FKBP5 (Peptidylprolyl isomerase) in Chlorocebus sabaeus

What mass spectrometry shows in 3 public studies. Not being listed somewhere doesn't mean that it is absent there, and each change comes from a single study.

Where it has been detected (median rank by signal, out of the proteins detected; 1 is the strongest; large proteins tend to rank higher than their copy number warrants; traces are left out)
Vero E6 cells: no. 740 of 5100 (2 studies, 570 to 900)
Vero E6 cells (Chlorocebus sabaeus with Severe acute respiratory syndrome coronavirus 2): no. 840 of 5200 (2 studies, 780 to 900)
COS-7 cells: no. 1100 of 7900 (1 study)